**Homo sapiens Peptidyl-prolyl cis-trans isomerase F, mitochondrial (PPIF) [P30405] (entries 1 to 243 of 972)**

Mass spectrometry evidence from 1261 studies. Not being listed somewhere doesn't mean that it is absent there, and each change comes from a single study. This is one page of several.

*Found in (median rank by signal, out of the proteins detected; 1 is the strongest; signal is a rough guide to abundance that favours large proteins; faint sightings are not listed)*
VL-17A cells; rank 66 of 6100 (1 study)
THP-1 cells (Homo sapiens with Mycobacterium marinum); rank 170 of 3100 (1 study)
HEL cells; rank 240 of 5500 (1 study)
DKFZ-BT66 cells; rank 270 of 5700 (1 study)
PEO1 cells; rank 290 of 6300 (1 study)
THP-1 macrophages (Homo sapiens with Vaccinia virus); rank 320 of 7200 (1 study)
HEK293 Flp-In cells; rank 350 of 8400 (1 study)
microglia; rank 350 of 7200 (1 study)
SK-BR-3 cells; rank 310 of 5600 (3 studies, 200 to 420)
left atrium; rank 300 of 5300 (1 study)
blood platelets; rank 220 of 2600 (4 studies, 120 to 430)
H460 cells; rank 300 of 4800 (2 studies, 260 to 340)
platelets; rank 240 of 3100 (7 studies, 120 to 600)
THP-1 macrophages; rank 280 of 3200 (11 studies, middle half 210 to 400)
QBI-293 cells; rank 410 of 7000 (1 study)
right atrium; rank 350 of 5200 (2 studies, 270 to 440)
BLM cells; rank 430 of 7700 (1 study)
HEK293A cells; rank 330 of 4400 (1 study)
left ventricle; rank 380 of 5000 (5 studies, 240 to 720)
MCF7 and T47D cells; rank 480 of 7400 (1 study)
motor cortex; rank 310 of 3000 (1 study)
limbal epithelial stem cells; rank 360 of 4100 (1 study)
293T cells (Homo sapiens with Severe acute respiratory syndrome coronavirus 2); rank 500 of 7600 (1 study)
IMR-90 cells; rank 500 of 7500 (1 study)
low-grade serous ovarian carcinoma cell lines; rank 440 of 5500 (1 study)
C3A cells; rank 360 of 3400 (1 study)
colon cancer cells; rank 480 of 6100 (1 study)
JHOC-5 cells; rank 510 of 6900 (2 studies, 210 to 820)
WPMY-1 cells; rank 340 of 3100 (1 study)
interventricular septum; rank 460 of 5400 (1 study)
T-ALL cells; rank 540 of 7500 (1 study)
KMS-34 cells; rank 440 of 4700 (1 study)
AMO-1 cells; rank 400 of 3900 (2 studies, 360 to 440)
primary hepatocytes; rank 480 of 4900 (3 studies, 410 to 620)
Flp-In 293 cells; rank 600 of 7700 (1 study)
induced hepatocytes; rank 520 of 5900 (1 study)
prostate cancer cells; rank 580 of 7100 (3 studies, 500 to 720)
Caki-2 cells; rank 320 of 2100 (2 studies, 310 to 320)
SW48 cells; rank 410 of 3400 (1 study)
skin tumor; rank 560 of 6500 (1 study)
OVCAR-8 cells; rank 550 of 6000 (3 studies, 400 to 1100)
adrenal gland; rank 560 of 6300 (3 studies, 120 to 5000)
SK-MEL-239 cells; rank 500 of 4700 (1 study)
H226 cells; rank 420 of 3100 (1 study)
lymphoma cell lines; rank 720 of 9100 (1 study)
THP-1 cells; rank 560 of 5500 (14 studies, middle half 420 to 760)
143B cells; rank 510 of 4500 (1 study)
AML cells; rank 590 of 5800 (4 studies, 460 to 1700)
LNCaP AI cells; rank 630 of 6700 (1 study)
HepaRG cells; rank 370 of 2200 (3 studies, 350 to 610)
EBC-1 cells; rank 560 of 5000 (2 studies, 510 to 610)
SNU-423 cells; rank 650 of 6600 (1 study)
OVSAHO cells; rank 570 of 5000 (1 study)
mobilized peripheral blood CD34+ cells; rank 740 of 8300 (1 study)
KCNR cells; rank 760 of 8700 (1 study)
PSN1 cells; rank 780 of 8900 (1 study)
tumor-associated macrophages; rank 570 of 4700 (2 studies, 14 to 1100)
H441 cells; rank 730 of 7600 (3 studies, 550 to 1600)
astrocytes (Homo sapiens with Human immunodeficiency virus 1 with Severe acute respiratory syndrome coronavirus 2); rank 630 of 5600 (1 study)
NCI-H660 cells; rank 830 of 9500 (1 study)
U1 cells (Homo sapiens with Human immunodeficiency virus 1); rank 690 of 6400 (1 study)
H1975 cells; rank 470 of 3000 (1 study)
right atrial appendage; rank 540 of 3900 (1 study)
NCI-H292 cells; rank 670 of 6000 (1 study)
Ishikawa cells; rank 640 of 5400 (2 studies, 590 to 700)
NUGC-4 cells; rank 420 of 2300 (1 study)
NUGC cells; rank 420 of 2200 (1 study)
HFFF2 cells (Homo sapiens with Human betaherpesvirus 5); rank 730 of 6800 (1 study)
ovarian clear cell carcinoma cells; rank 700 of 6100 (1 study)
LUHMES cells; rank 610 of 4700 (2 studies, 340 to 890)
GP2d cells; rank 700 of 6200 (1 study)
acute myeloid leukemia cells; rank 590 of 4300 (1 study)
Huh7 cells (Homo sapiens with Severe acute respiratory syndrome coronavirus 2); rank 690 of 5900 (2 studies, 670 to 710)
head and neck squamous cell carcinoma tumor; rank 870 of 9200 (1 study)
choroid plexus organoids; rank 720 of 6300 (1 study)
293T cells; rank 670 of 5400 (2 studies, 470 to 870)
MAST109 cells; rank 860 of 8700 (1 study)
T-REx-293 cells; rank 780 of 7100 (2 studies, 350 to 1200)
92-1 cells; rank 500 of 2900 (1 study)
NCI-H23 cells; rank 720 of 6100 (2 studies, 450 to 990)
THP-1 cells (Homo sapiens with Semliki Forest virus); rank 650 of 4900 (1 study)
leukemic stem/progenitor cells; rank 820 of 7800 (1 study)
SW620 cells; rank 660 of 5000 (6 studies, 510 to 3200)
HMy2.C1R cells; rank 820 of 7700 (1 study)
retinal pigment epithelium; rank 800 of 7100 (1 study)
MEG-01 cells; rank 810 of 7300 (2 studies, 250 to 1400)
OVCAR-3 cells; rank 810 of 7300 (3 studies, 800 to 2500)
soleus muscle; rank 650 of 4700 (2 studies, 400 to 900)
AC16 cells (Homo sapiens with Severe acute respiratory syndrome coronavirus 2); rank 630 of 4400 (1 study)
MD55A3 cells; rank 840 of 7700 (1 study)
ACHN cells; rank 560 of 3400 (1 study)
RCC4 cells; rank 760 of 6300 (1 study)
pericytes (Homo sapiens with Severe acute respiratory syndrome coronavirus 2); rank 780 of 6500 (1 study)
astrocytes (Homo sapiens with Severe acute respiratory syndrome coronavirus 2); rank 720 of 5600 (1 study)
iPSC-derived cardiomyocytes; rank 750 of 6000 (7 studies, 690 to 3000)
Ramos cells; rank 650 of 4500 (5 studies, 260 to 970)
OCI-Ly1 cells; rank 880 of 7900 (1 study)
SEM cells; rank 890 of 8100 (1 study)
left atrial appendage; rank 460 of 2200 (1 study)
HEK293 cells; rank 770 of 6000 (44 studies, middle half 510 to 1100)
T47D cells; rank 690 of 4700 (6 studies, 230 to 1900)
A431 cells; rank 790 of 6200 (4 studies, 260 to 1600)
JSQ-3 cells; rank 570 of 3300 (1 study)
HEL92.1.7 cells; rank 770 of 5800 (1 study)
OV231 cells; rank 860 of 7200 (1 study)
SK-N-BE(2)-C cells; rank 700 of 4700 (1 study)
HepG2 cells; rank 780 of 5800 (21 studies, middle half 450 to 1000)
fibroblasts (Homo sapiens with human cytomegalovirus); rank 830 of 6600 (1 study)
H1792 cells; rank 550 of 2900 (1 study)
SQ20B cells; rank 580 of 3200 (1 study)
MDA-MB-436 cells; rank 420 of 1600 (1 study)
pericytes (Homo sapiens with Human immunodeficiency virus 1 with Severe acute respiratory syndrome coronavirus 2); rank 850 of 6500 (1 study)
nasal epithelium ALI culture (Homo sapiens with Severe acute respiratory syndrome coronavirus 2); rank 690 of 4300 (1 study)
heart; rank 550 of 2800 (5 studies, 270 to 1000)
Calu-3 cells; rank 910 of 7400 (2 studies, 740 to 1100)
PC-3 cells; rank 840 of 6400 (9 studies, middle half 570 to 860)
nasal epithelium ALI culture; rank 690 of 4300 (1 study)
Mast97 cells; rank 990 of 8700 (1 study)
HK-2 cells (Homo sapiens with Severe acute respiratory syndrome coronavirus 2); rank 700 of 4300 (1 study)
HSC-6 cells; rank 610 of 3200 (1 study)
HEK293T cells; rank 790 of 5400 (43 studies, middle half 560 to 1300)
HaCaT cells (Homo sapiens with Human alphaherpesvirus 1); rank 820 of 5800 (1 study)
OECM-1 cells; rank 890 of 6700 (1 study)
U251 cells; rank 800 of 5400 (3 studies, 390 to 2200)
epidermal keratinocytes; rank 500 of 2100 (2 studies, 320 to 690)
SH-SY5Y cells; rank 950 of 7500 (13 studies, middle half 850 to 1200)
tumor; rank 860 of 6200 (1 study)
bronchial epithelial cells (Homo sapiens with Severe acute respiratory syndrome-related coronavirus); rank 810 of 5400 (1 study)
pelvis bone marrow; rank 820 of 5500 (1 study)
KM12 cells; rank 820 of 5500 (2 studies, 640 to 990)
valve interstitial cells; rank 960 of 7600 (1 study)
Huh1 cells; rank 850 of 5900 (2 studies, 570 to 1100)
NB4 cells; rank 770 of 4900 (2 studies, 490 to 1100)
Huh7 cells (Homo sapiens with MERS coronavirus); rank 920 of 6900 (1 study)
2-cell embryo; rank 860 of 6100 (1 study)
exocrine pancreas; rank 840 of 5800 (2 studies, 660 to 1000)
Calu-3 cells (Homo sapiens with Severe acute respiratory syndrome coronavirus 2); rank 960 of 7400 (3 studies, 940 to 1100)
pericytes; rank 900 of 6500 (1 study)
CD4+ T cells; rank 980 of 7700 (3 studies, 520 to 2000)
SK-MEL-147 cells; rank 1000 of 8000 (1 study)
metastatic pancreatic ductal adenocarcinoma tumor; rank 940 of 7000 (1 study)
MM.1S cells; rank 850 of 5600 (8 studies, middle half 740 to 1100)
Caki-1 cells; rank 530 of 2200 (3 studies, 510 to 750)
HFE cells; rank 460 of 1700 (1 study)
A-498 cells; rank 830 of 5300 (2 studies, 400 to 1300)
Merkel cell carcinoma xenograft tumor (Homo sapiens with Mus musculus); rank 1200 of 11000 (1 study)
germinal vesicle oocytes; rank 900 of 6000 (1 study)
SUM159PT cells; rank 870 of 5600 (6 studies, 480 to 1500)
LS180 cells; rank 1200 of 11000 (1 study)
MKN cells; rank 550 of 2200 (1 study)
PC-3 and PC-3M cells; rank 600 of 2600 (1 study)
hepatocytes; rank 700 of 3500 (7 studies, 480 to 1600)
double-positive cells; rank 900 of 5800 (1 study)
SK-N-SH cells (Homo sapiens with Japanese encephalitis virus); rank 670 of 3200 (1 study)
HAP1 cells; rank 1000 of 7000 (12 studies, middle half 720 to 1200)
KG-1 cells; rank 930 of 6000 (1 study)
SF188 cells; rank 630 of 2800 (1 study)
MKN45 cells; rank 590 of 2400 (1 study)
HD-MB03 cells; rank 790 of 4300 (2 studies, 290 to 1300)
SCaBER cells; rank 880 of 5400 (1 study)
bronchial epithelial cells (Homo sapiens with Severe acute respiratory syndrome coronavirus 2); rank 880 of 5400 (1 study)
hepatocyte-like cells; rank 690 of 3300 (1 study)
K562 cells; rank 940 of 6000 (22 studies, middle half 560 to 1200)
SK-N-SH cells; rank 700 of 3300 (1 study)
vertebra bone marrow; rank 900 of 5400 (1 study)
brainstem; rank 770 of 4000 (1 study)
22Rv1 cells; rank 860 of 5000 (8 studies, middle half 750 to 1200)
liver metastasis; rank 1000 of 7000 (1 study)
adrenal medulla; rank 600 of 2400 (1 study)
PANC-1 and stellate cell co-culture; rank 570 of 2200 (1 study)
pancreatic cancer cell lines; rank 730 of 3500 (1 study)
RH36 cells; rank 800 of 4300 (1 study)
breast cell lines; rank 600 of 2300 (1 study)
MCF7 cells; rank 840 of 4700 (27 studies, middle half 610 to 1400)
HEK293T cells (Homo sapiens with Severe acute respiratory syndrome coronavirus 2); rank 900 of 5200 (1 study)
WM-266-4 cells; rank 610 of 2500 (1 study)
blastocyst; rank 940 of 5800 (1 study)
U937 cells; rank 910 of 5400 (6 studies, 780 to 1500)
UM-UC-3 cells; rank 890 of 5200 (1 study)
left ventricle myocardium; rank 640 of 2700 (3 studies, 220 to 1700)
gastric cancer cell lines; rank 1100 of 7500 (1 study)
iPSC-derived microglia; rank 870 of 4800 (4 studies, 320 to 1400)
BxPC-3 cells; rank 610 of 2400 (1 study)
granulosa cells; rank 790 of 4000 (4 studies, 390 to 1200)
Huh7 cells; rank 1100 of 7300 (10 studies, middle half 670 to 1400)
451Lu cells; rank 790 of 4000 (1 study)
cholangiocytes; rank 1100 of 7500 (1 study)
SiHa cells (Homo sapiens with Human papillomavirus type 16); rank 800 of 3900 (1 study)
SK-N-SH cells (Homo sapiens with West Nile virus); rank 720 of 3200 (1 study)
KM12L4a cells; rank 960 of 5600 (1 study)
iPSC-derived astrocytes (Homo sapiens with JC polyomavirus); rank 1100 of 7600 (1 study)
SW1463 cells; rank 1200 of 8600 (1 study)
stratum corneum; rank 770 of 3500 (1 study)
glioblastoma primary cells; rank 730 of 3200 (1 study)
right ventricle myocardium; rank 660 of 2600 (1 study)
N/TERT-1 keratinocytes; rank 1100 of 6900 (1 study)
brain; rank 870 of 4500 (4 studies, 150 to 1800)
muscle-tendon tissue; rank 720 of 3000 (1 study)
MNT-1 cells; rank 1000 of 5800 (2 studies, 360 to 1600)
imBMEP-A cells; rank 790 of 3500 (1 study)
LNCaP cells; rank 940 of 5000 (8 studies, middle half 620 to 1100)
embryonic stem cells; rank 1100 of 7200 (5 studies, 1000 to 2200)
kidney cortex; rank 910 of 4600 (2 studies, 830 to 990)
proximal tubular epithelial cells; rank 1100 of 6400 (1 study)
MCF10A cells; rank 900 of 4500 (10 studies, middle half 710 to 1100)
ML-2 cells; rank 1000 of 5800 (1 study)
RT-112 cells; rank 690 of 2600 (2 studies, 500 to 880)
MUTZ-3 cells; rank 880 of 4200 (1 study)
786-O cells; rank 640 of 2200 (1 study)
HSMM-C3 cells; rank 880 of 4100 (1 study)
MDA-MB-231-LM2 cells; rank 1000 of 5600 (1 study)
neural progenitor cells; rank 1100 of 6500 (4 studies, 910 to 1600)
MDA-MB-231 cells; rank 900 of 4200 (35 studies, middle half 580 to 1300)
cultured adipocytes; rank 1100 of 6000 (1 study)
oral squamous cell carcinoma; rank 940 of 4600 (1 study)
liver spheroids; rank 850 of 3700 (2 studies, 480 to 1200)
VCaP cells; rank 1100 of 6300 (2 studies, 720 to 1500)
BPH1 cells; rank 560 of 1600 (1 study)
CaOV3 cells; rank 1000 of 5000 (1 study)
MOLT-16 cells; rank 820 of 3400 (1 study)
SNU-C5 cells (Homo sapiens with Escherichia coli); rank 1400 of 9100 (1 study)
macrophages; rank 880 of 3900 (1 study)
SK-MEL-2 cells; rank 1200 of 6600 (1 study)
pancreatic cancer cells; rank 1100 of 6300 (3 studies, 700 to 3000)
heart left ventricle; rank 800 of 3100 (5 studies, 260 to 990)
cervical squamous cell carcinoma cells; rank 1100 of 6300 (1 study)
N/TERT keratinocytes; rank 980 of 4700 (1 study)
CD4+ CAR-T cells; rank 1000 of 5100 (1 study)
cardiac organoids; rank 1000 of 5200 (2 studies, 960 to 1100)
oocytes; rank 630 of 1900 (1 study)
neurons; rank 1100 of 5800 (1 study)
HPDE cells; rank 730 of 2500 (1 study)
triple-negative breast cancer cells; rank 700 of 2300 (1 study)
U2OS cells; rank 1000 of 4800 (20 studies, middle half 800 to 1500)
LS174T cells; rank 1000 of 4700 (2 studies, 700 to 1300)
Caco-2 cells (Homo sapiens with Severe acute respiratory syndrome coronavirus 2); rank 1000 of 5100 (4 studies, 640 to 1500)
peripheral blood leukemia cells; rank 1100 of 5600 (3 studies, 1100 to 1800)
A375 cells; rank 1200 of 6100 (11 studies, middle half 1000 to 1400)
prefrontal cortex; rank 1100 of 5100 (2 studies, 810 to 1300)
BE(2)-C cells; rank 1100 of 5400 (2 studies, 840 to 1400)
Mono-Mac-6 cells; rank 1100 of 6000 (1 study)
osteosarcoma cells; rank 1300 of 7100 (1 study)
iPSC-derived myoblasts; rank 1100 of 5700 (1 study)